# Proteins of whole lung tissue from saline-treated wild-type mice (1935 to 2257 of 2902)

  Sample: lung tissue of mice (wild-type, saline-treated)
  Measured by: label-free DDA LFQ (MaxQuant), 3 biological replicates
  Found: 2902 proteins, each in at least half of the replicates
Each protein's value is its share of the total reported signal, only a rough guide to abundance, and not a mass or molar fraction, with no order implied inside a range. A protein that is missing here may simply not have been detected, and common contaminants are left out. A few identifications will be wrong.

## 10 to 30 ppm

| gene | protein name |
| --- | --- |
| Abcf1 | ATP-binding cassette sub-family F member 1 |
| Abi3bp | ABI family member 3 binding protein |
| Acad8 | Isobutyryl-CoA dehydrogenase, mitochondrial |
| Aco1 | Cytoplasmic aconitate hydratase |
| Acot13 | Acyl-coenzyme A thioesterase 13 |
| Acox3 | Peroxisomal acyl-coenzyme A oxidase 3 |
| Acss1 | Acetyl-coenzyme A synthetase 2-like, mitochondrial |
| Acta1 | Actin, alpha skeletal muscle |
| Actbl2 | Beta-actin-like protein 2 |
| Actl6a | Actin-like protein 6A |
| Agpat1 | 1-acyl-sn-glycerol-3-phosphate acyltransferase alpha |
| Ak1 | Adenylate kinase isoenzyme 1 |
| Ak2 | Adenylate kinase 2, mitochondrial |
| Akr1c14 | 3-alpha-hydroxysteroid dehydrogenase type 1 |
| Alg5 | Dolichyl-phosphate beta-glucosyltransferase |
| Aox3 | Aldehyde oxidase 3 |
| Apex1 | DNA repair nuclease/redox regulator APEX1 |
| Appl1 | DCC-interacting protein 13-alpha |
| Arfgef2/Arfgef1 | Brefeldin A-inhibited guanine nucleotide-exchange protein 2 |
| Arhgap31 | Rho GTPase-activating protein 31 |
| Armc9 | LisH domain-containing protein ARMC9 |
| Atp6v1c1 | V-type proton ATPase subunit C 1 |
| Auh | Methylglutaconyl-CoA hydratase, mitochondrial |
| Aup1 | Lipid droplet-regulating VLDL assembly factor AUP1 |
| Bag6 | Large proline-rich protein BAG6 |
| Baiap2 | BAR/IMD domain-containing adapter protein 2 |
| Basp1 | Brain acid soluble protein 1 |
| Baz1b | Tyrosine-protein kinase BAZ1B |
| Bclaf1 | Bcl-2-associated transcription factor 1 |
| Bcs1l | Mitochondrial chaperone BCS1 |
| Bet1 | BET1 homolog |
| Bphl | Serine hydrolase BPHL |
| Bzw1 | eIF5-mimic protein 2 |
| C7 | Complement component C7 |
| Caprin1 | Caprin-1 |
| Cbr4 | 3-oxoacyl-[acyl-carrier-protein] reductase |
| Cdc42bpa | Serine/threonine-protein kinase MRCK alpha |
| Cdc42bpb | Serine/threonine-protein kinase MRCK beta |
| Cdc5l | Cell division cycle 5-like protein |
| Cdh11 | Cadherin-11 |
| Cdk5rap3 | CDK5 regulatory subunit-associated protein 3 |
| Cept1 | Choline/ethanolaminephosphotransferase 1 |
| Cfh | Complement factor H |
| Cfl2 | Cofilin-2 |
| Cimap1b | Ciliary microtubule associated protein 1B |
| Cirbp | Cold-inducible RNA-binding protein |
| Ckmt2 | Creatine kinase S-type, mitochondrial |
| Clcc1 | Chloride channel CLIC-like protein 1 |
| Clpp | ATP-dependent Clp protease proteolytic subunit, mitochondrial |
| Cmpk1 | UMP-CMP kinase |
| Cnn3 | Calponin-3 |
| Cnpy3 | Protein canopy homolog 3 |
| Col15a1 | Collagen alpha-1(XV) chain |
| Col4a5 |  |
| Col5a1 | Collagen alpha-1(V) chain |
| Colgalt1 | Procollagen galactosyltransferase 1 |
| Cops3 | COP9 signalosome complex subunit 3 |
| Cops7a | COP9 signalosome complex subunit 7a |
| Creld1 | Protein disulfide isomerase Creld1 |
| Cst3 | Cystatin-C |
| Ctdsp1 | Carboxy-terminal domain RNA polymerase II polypeptide A small phosphatase 1 |
| Cul3 | Cullin-3 |
| Cyba | Cytochrome b-245 light chain |
| Dbn1 | Drebrin |
| Dcakd | Dephospho-CoA kinase domain-containing protein |
| Ddt | D-dopachrome decarboxylase |
| Derl1 | Derlin-1 |
| Dnajc11 | DnaJ homolog subfamily C member 11 |
| Dnajc13 | DnaJ heat shock protein family (Hsp40) member C13 |
| Dst | Dystonin |
| Dysf | Dysferlin |
| Ear6 | Ear6 protein |
| Efemp2 | EGF-containing fibulin-like extracellular matrix protein 2 |
| Egfr | Epidermal growth factor receptor |
| Ehd3 | EH domain-containing protein 3 |
| Eif1ax | Eukaryotic translation initiation factor 1A, X-chromosomal |
| Eif3g | Eukaryotic translation initiation factor 3 subunit G |
| Eif4b | Eukaryotic translation initiation factor 4B |
| Eif4e | Eukaryotic translation initiation factor 4E |
| Eif4g2 | Eukaryotic translation initiation factor 4 gamma 2 |
| Eif4h | Eukaryotic translation initiation factor 4H |
| Elane | Neutrophil elastase |
| Eml1 | Echinoderm microtubule-associated protein-like 1 |
| Enpp4 | Bis(5'-adenosyl)-triphosphatase enpp4 |
| Epha2 | Ephrin type-A receptor 2 |
| Ephb4/Ephb3 | Ephrin type-B receptor 4 |
| Epn3 | Epsin-3 |
| Fam234a | Protein FAM234A |
| Far1 | Fatty acyl-CoA reductase 1 |
| Fas | Tumor necrosis factor receptor superfamily member 6 |
| Fcgrt | IgG receptor FcRn large subunit p51 |
| Fech | Ferrochelatase, mitochondrial |
| Fkbp11 | Peptidyl-prolyl cis-trans isomerase FKBP11 |
| Fkbp15 | FK506-binding protein 15 |
| Fkbp3 | Peptidyl-prolyl cis-trans isomerase FKBP3 |
| Fkbp8 | Peptidyl-prolyl cis-trans isomerase FKBP8 |
| Fkbp9 | Peptidyl-prolyl cis-trans isomerase FKBP9 |
| Fundc2 | FUN14 domain-containing protein 2 |
| Galnt2 | Polypeptide N-acetylgalactosaminyltransferase 2 |
| Gar1 | H/ACA ribonucleoprotein complex subunit 1 |
| Gcn1 | Stalled ribosome sensor GCN1 |
| Gga1 | ADP-ribosylation factor-binding protein GGA1 |
| Gnai1 | Guanine nucleotide-binding protein G(i) subunit alpha-1 |
| Golga7 | Golgin subfamily A member 7 |
| Gpd1l | Glycerol-3-phosphate dehydrogenase 1-like protein |
| Grpel1 | GrpE protein homolog 1, mitochondrial |
| Gtpbp4 | GTP-binding protein 4 |
| Gulp1 | PTB domain-containing engulfment adapter protein 1 |
| H2-DMb1 | Class II histocompatibility antigen, M beta 1 chain |
| H2ac21 | Histone H2A type 2-B |
| Hexb | Beta-hexosaminidase subunit beta |
| Hibch | 3-hydroxyisobutyryl-CoA hydrolase, mitochondrial |
| Hint3 | Adenosine 5'-monophosphoramidase HINT3 |
| Hmox1 | Heme oxygenase 1 |
| Hnrnpul1 | Heterogeneous nuclear ribonucleoprotein U-like protein 1 |
| Hsdl2 | Hydroxysteroid dehydrogenase-like protein 2 |
| Iah1 | Isoamyl acetate-hydrolyzing esterase 1 homolog |
| Iars1 | Isoleucine--tRNA ligase, cytoplasmic |
| Ighg2b | Immunoglobulin heavy constant gamma 2B |
| Ikbip | Inhibitor of nuclear factor kappa-B kinase-interacting protein |
| Ints5 | Uncharacterized protein C11orf98 homolog |
| Irgm2 | Immunity-related GTPase family M protein 2 |
| Isg15 | Ubiquitin-like protein ISG15 |
| Isoc1 | Isochorismatase domain-containing protein 1 |
| Itgal | Integrin alpha-L |
| Itgam | Integrin alpha-M |
| Itgb5 | Integrin beta-5 |
| Kif27 | Kinesin-like protein KIF27 |
| Klc1 | Kinesin light chain 1 |
| Lars1 | Leucine--tRNA ligase, cytoplasmic |
| Lclat1 | Lysocardiolipin acyltransferase 1 |
| Lcn2 | Neutrophil gelatinase-associated lipocalin |
| Lgals3bp | Galectin-3-binding protein |
| Lims2 | LIM and senescent cell antigen-like-containing domain protein 2 |
| Lipe | Hormone-sensitive lipase |
| Lpgat1 | Acyl-CoA:lysophosphatidylglycerol acyltransferase 1 |
| Lpl | Lipoprotein lipase |
| Lrrc8a | Volume-regulated anion channel subunit LRRC8A |
| Ltbp1 | Latent-transforming growth factor beta-binding protein 1 |
| Ltbp2 | Latent-transforming growth factor beta-binding protein 2 |
| Luc7l2 | Putative RNA-binding protein Luc7-like 2 |
| Map1b | Microtubule-associated protein 1B |
| Mapkapk5 | MAP kinase-activated protein kinase 5 |
| Mapre2 | Microtubule-associated protein RP/EB family member 2 |
| Mapt | Microtubule-associated protein tau |
| Mb | Myoglobin |
| Mbd2 | Methyl-CpG-binding domain protein 2 |
| Mcfd2 | Multiple coagulation factor deficiency protein 2 homolog |
| Me2 | NAD-dependent malic enzyme, mitochondrial |
| Mfap2 | Microfibrillar-associated protein 2 |
| Mfsd10 | Major facilitator superfamily domain-containing protein 10 |
| Mia2 | Melanoma inhibitory activity protein 2 |
| Mical1 | [F-actin]-monooxygenase MICAL1 |
| Mif | Macrophage migration inhibitory factor |
| Mki67 | Proliferation marker protein Ki-67 |
| Mmgt1 | ER membrane protein complex subunit 5 |
| Mmut | Methylmalonyl-CoA mutase, mitochondrial |
| Mpv17 | Mitochondrial inner membrane protein Mpv17 |
| Mrc1 | Macrophage mannose receptor 1 |
| Mtor | Serine/threonine-protein kinase mTOR |
| Mxra7 | Matrix-remodeling-associated protein 7 |
| Mydgf | Myeloid-derived growth factor |
| Myef2 | Myelin expression factor 2 |
| Myo1g | Unconventional myosin-Ig |
| Naalad2 | N-acetylated-alpha-linked acidic dipeptidase 2 |
| Naga | Alpha-N-acetylgalactosaminidase |
| Nampt | Nicotinamide phosphoribosyltransferase |
| Nbas | Neuroblastoma amplified sequence |
| Ndnf | Protein NDNF |
| Ndrg1 | Protein NDRG1 |
| Nolc1 | Nucleolar and coiled-body phosphoprotein 1 |
| Nt5c | 5'(3')-deoxyribonucleotidase, cytosolic type |
| Ntn1 | Netrin-1 |
| Nudc | Nuclear migration protein nudC |
| Numb | Protein numb homolog |
| Nup133 | Nuclear pore complex protein Nup133 |
| Nutf2 | Nuclear transport factor 2 |
| Ociad2 | OCIA domain-containing protein 2 |
| Odf2 | Outer dense fiber protein 2 |
| Odr4 | Protein odr-4 homolog |
| Ola1 | Obg-like ATPase 1 |
| Opa3 | Optic atrophy 3 protein homolog |
| P4ha1 | Prolyl 4-hydroxylase subunit alpha-1 |
| Pabpn1 | Polyadenylate-binding protein 2 |
| Pafah1b2 | Platelet-activating factor acetylhydrolase IB subunit alpha2 |
| Pcna | Proliferating cell nuclear antigen |
| Pcyox1l | Prenylcysteine oxidase 1-like |
| Pdcd5 | Programmed cell death protein 5 |
| Pdhx | Pyruvate dehydrogenase protein X component, mitochondrial |
| Pdia5 | Protein disulfide-isomerase A5 |
| Pdlim7 | PDZ and LIM domain protein 7 |
| Pef1 | Peflin |
| Pfdn2 | Prefoldin subunit 2 |
| Pgls | 6-phosphogluconolactonase |
| Pgm1 | Phosphoglucomutase-1 |
| Phldb2 | Pleckstrin homology-like domain family B member 2 |
| Pitpnb | Phosphatidylinositol transfer protein beta isoform |
| Pllp | Plasmolipin |
| Plod3 | Multifunctional procollagen lysine hydroxylase and glycosyltransferase LH3 |
| Plxna1 | Plexin-A1 |
| Pnn | Pinin |
| Pof1b | Protein POF1B |
| Ppfibp1 | Liprin-beta-1 |
| Ppid | Peptidyl-prolyl cis-trans isomerase D |
| Ppp1cc | Serine/threonine-protein phosphatase PP1-gamma catalytic subunit |
| Ppp1r12b | Protein phosphatase 1 regulatory subunit 12B |
| Ppp2r5a | Serine/threonine-protein phosphatase 2A 56 kDa regulatory subunit alpha isoform |
| Ppt1 | Palmitoyl-protein thioesterase 1 |
| Prcp | Lysosomal Pro-X carboxypeptidase |
| Prkch | Protein kinase C eta type |
| Prkra | Interferon-inducible double-stranded RNA-dependent protein kinase activator A |
| Prpf40a | Pre-mRNA-processing factor 40 homolog A |
| Psmb10 | Proteasome subunit beta type-10 |
| Psmb2 | Proteasome subunit beta type-2 |
| Psmd8 | 26S proteasome non-ATPase regulatory subunit 8 |
| Ptpra | Receptor-type tyrosine-protein phosphatase alpha |
| Ptrh2 | Peptidyl-tRNA hydrolase 2, mitochondrial |
| Pvr | Poliovirus receptor |
| Pxdn | Peroxidasin homolog |
| Pygm | Glycogen phosphorylase, muscle form |
| Qki | KH domain-containing RNA-binding protein QKI |
| Rab13 | Ras-related protein Rab-13 |
| Rab25 | Ras-related protein Rab-25 |
| Rab3a | Ras-related protein Rab-3A |
| Rab4b | Ras-related protein Rab-4B |
| Rad21 | Double-strand-break repair protein rad21 homolog |
| Ranbp1 | Ran-specific GTPase-activating protein |
| Ranbp2 | E3 SUMO-protein ligase RanBP2 |
| Rangap1 | Ran GTPase-activating protein 1 |
| Rbbp9 | Serine hydrolase RBBP9 |
| Rbm3 | RNA-binding protein 3 |
| Retnlg | Resistin-like gamma |
| Rigi | Antiviral innate immune response receptor RIG-I |
| Rp2 | Protein XRP2 |
| Rtn2 | Reticulon-2 |
| Rusf1 | RUS family member 1 |
| S100a1 | Protein S100-A1 |
| Sar1b | Small COPII coat GTPase SAR1B |
| Scn3b | Sodium channel regulatory subunit beta-3 |
| Sco1 | Protein SCO1 homolog, mitochondrial |
| Sdcbp | Syntenin-1 |
| Sdf2 | Stromal cell-derived factor 2 |
| Sdf2l1 | Stromal cell-derived factor 2-like protein 1 |
| Sec23b | Protein transport protein Sec23B |
| Sec23ip | SEC23-interacting protein |
| Sec24c | SEC24 homolog C, COPII coat complex component |
| Selenot | Thioredoxin reductase-like selenoprotein T |
| Serinc3 | Serine incorporator 3 |
| Serpina3n | Serine (or cysteine) peptidase inhibitor, clade A, member 3N |
| Sf3a1 | Splicing factor 3A subunit 1 |
| Sgta | Small glutamine-rich tetratricopeptide repeat-containing protein alpha |
| Sidt2 | SID1 transmembrane family member 2 |
| Sin3a | Paired amphipathic helix protein Sin3a |
| Sirpa | Tyrosine-protein phosphatase non-receptor type substrate 1 |
| Slc16a1 | Monocarboxylate transporter 1 |
| Slc1a5 | Neutral amino acid transporter B(0) |
| Slc25a51 | Mitochondrial nicotinamide adenine dinucleotide transporter SLC25A51 |
| Slc27a4 | Long-chain fatty acid transport protein 4 |
| Slc35a4 |  |
| Slc39a4 | Zinc transporter ZIP4 |
| Slc6a2 | Sodium-dependent noradrenaline transporter |
| Slc9a6 | Sodium/hydrogen exchanger 6 |
| Smu1 | WD40 repeat-containing protein SMU1 |
| Snrnp70 | U1 small nuclear ribonucleoprotein 70 kDa |
| Snrpa | U1 small nuclear ribonucleoprotein A |
| Snx12 | Sorting nexin-12 |
| Snx4 | Sorting nexin-4 |
| Sorl1 | Sortilin-related receptor |
| Spcs3 | Signal peptidase complex subunit 3 |
| Specc1 | Cytospin-B |
| Spta1 | Spectrin alpha chain, erythrocytic 1 |
| Sptb | Spectrin beta chain, erythrocytic |
| Srp14 | Signal recognition particle 14 kDa protein |
| Srrm2 | Serine/arginine repetitive matrix protein 2 |
| Stk25 | Serine/threonine-protein kinase 25 |
| Stx11 | Syntaxin-11 |
| Stx3 | Syntaxin-3 |
| Suclg1 | Succinate--CoA ligase [ADP/GDP-forming] subunit alpha, mitochondrial |
| Sugt1 | Protein SGT1 homolog |
| Tars1 | Threonine--tRNA ligase 1, cytoplasmic |
| Tbc1d15 | TBC1 domain family member 15 |
| Tcof1 | Treacle protein |
| Tfrc | Transferrin receptor protein 1 |
| Them6 | Protein THEM6 |
| Tmbim6 | Bax inhibitor 1 |
| Tmed3 | Transmembrane emp24 domain-containing protein 3 |
| Tmem119 | Transmembrane protein 119 |
| Tmem176b | Transmembrane protein 176B |
| Tmem214 | Transmembrane protein 214 |
| Tmem38b | Trimeric intracellular cation channel type B |
| Tmem63a | Mechanosensitive cation channel TMEM63A |
| Tmem63b | Mechanosensitive cation channel TMEM63B |
| Tmod2 | Tropomodulin-2 |
| Tmtc3 | Protein O-mannosyl-transferase TMTC3 |
| Tmx2 | Thioredoxin-related transmembrane protein 2 |
| Tnxb | Tenascin X |
| Tpr | Nucleoprotein TPR |
| Tprg1l | Tumor protein p63-regulated gene 1-like protein |
| Tra2a | Transformer-2 protein homolog alpha |
| Trappc5 | Trafficking protein particle complex subunit 5 |
| Trip12 | E3 ubiquitin-protein ligase TRIP12 |
| Trp53i11 | Tumor protein p53-inducible protein 11 |
| Tspan14 | Tetraspanin-14 |
| Txndc12 | Thioredoxin domain-containing protein 12 |
| Txnl1 | Thioredoxin-like protein 1 |
| U2af1/U2af1l4 | Splicing factor U2AF 35 kDa subunit |
| Ube2d2/Ube2d3 | Ubiquitin-conjugating enzyme E2 D2 |
| Ube2l3 | Ubiquitin-conjugating enzyme E2 L3 |
| Ubl3 | Ubiquitin-like protein 3 |
| Ubxn4 | UBX domain-containing protein 4 |
| Usp5 | Ubiquitin carboxyl-terminal hydrolase 5 |
| Usp9x | Ubiquitin carboxyl-terminal hydrolase 9X |
| Vamp2 | Vesicle-associated membrane protein 2 |
| Vkorc1l1 | Vitamin K epoxide reductase complex subunit 1-like protein 1 |
| Vmp1 | Vacuole membrane protein 1 |
| Vps26a | Vacuolar protein sorting-associated protein 26A |
| Vps26b | Vacuolar protein sorting-associated protein 26B |
| Vrk1 | Serine/threonine-protein kinase VRK1 |
| Vsnl1 | Visinin-like protein 1 |
| Vwa8 | von Willebrand factor A domain-containing protein 8 |
| Yars1 | Tyrosine--tRNA ligase, cytoplasmic |
| Yif1b | Protein YIF1B |
| Zw10 | Centromere/kinetochore protein zw10 homolog |